# Homo sapiens RPUSD1 RNA pseudouridylate synthase domain-containing protein 1

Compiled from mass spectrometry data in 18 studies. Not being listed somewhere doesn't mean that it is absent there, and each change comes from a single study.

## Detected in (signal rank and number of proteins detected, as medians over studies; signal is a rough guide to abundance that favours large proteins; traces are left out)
- PSN1 cells; rank 3700 of 8900 (1 study)
- HL-60 cells; rank 4000 of 5900 (1 study)
- induced pluripotent stem cells; rank 5000 of 8000 (1 study)
- HAP1 cells; rank 5300 of 7800 (2 studies, 4600 to 6000)
- U2OS cells; rank 5800 of 8700 (1 study)
- lymphoma cell lines; rank 6400 of 9100 (1 study)

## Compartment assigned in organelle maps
- cytosol; NCI-H2009 cells, HEK293 cells, SGBS preadipocytes

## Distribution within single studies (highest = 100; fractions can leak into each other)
- LCC2 cells 100, HCC1954 cells 69, BT-549 cells 68, SK-BR-3 cells 59, down to HCC70 cells 37

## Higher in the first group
- primary B cells isolated from human peripheral blood and cultured; EBV infection (2 days) vs uninfected: 2.5-fold (n=3)
- primary B cells isolated from human peripheral blood and cultured; EBV infection (4 days) vs uninfected: 2.2-fold (n=3)
- primary B cells isolated from human peripheral blood and cultured; EBV infection (7 days) vs uninfected: 2-fold (n=3)
- primary B cells isolated from human peripheral blood and cultured; EBV infection (14 days) vs uninfected: 2.1-fold (n=3)
- primary B cells isolated from human peripheral blood and cultured; EBV infection (28 days) vs uninfected: 1.9-fold (n=3)
- proliferative early-passage human IMR90 lung fibroblasts; hydrogen peroxide (2 h, lysed 24 h later) vs untreated: 2.1-fold (n=3)
- H9 human embryonic stem cells differentiating into induced neurons by NGN2 induction; day 1 vs day 0 of neuronal differentiation: 2.2-fold (n=2)
- H9 human embryonic stem cells differentiating into induced neurons by NGN2 induction; day 2 vs day 0 of neuronal differentiation: 1.9-fold (n=2)
- H9 human embryonic stem cells differentiating into induced neurons by NGN2 induction; day 4 vs day 0 of neuronal differentiation: 1.6-fold (n=2)
- H9 human embryonic stem cells differentiating into induced neurons by NGN2 induction; day 6 vs day 0 of neuronal differentiation: 1.8-fold (n=2)
- H9 human embryonic stem cells differentiating into induced neurons by NGN2 induction; day 12 vs day 0 of neuronal differentiation: 1.6-fold (n=2)
- human induced pluripotent stem cells 201B7 vs human dermal fibroblasts HDF1388 in culture; iPSC 201B7 vs parental dermal fibroblasts: 2.7-fold (n=3)

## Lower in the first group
- human HCC827 lung adenocarcinoma cells; gefitinib-resistant HCC827/GR vs parental HCC827: 2.4-fold (n=3)
- proliferative early-passage human IMR90 lung fibroblasts; DMAG-17 (3 days) vs untreated: 1.6-fold (n=3)
- H9 human embryonic stem cells differentiating into induced neurons by NGN2 induction; day 10 vs day 0 of neuronal differentiation: 1.5-fold (n=2)
- human MCF7 breast cancer cells; long-term estrogen deprivation vs parental regular medium: 1.9-fold (n=3)
- human NCI-H1944 lung adenocarcinoma cells; IFN-γ (48 h) vs no IFN-γ, both with PTP4A1 siRNA: 1.5-fold (n=3)
- human PANC-1 pancreatic cancer cells; RMC-7977 (168 h) vs DMSO: 1.5-fold (n=3)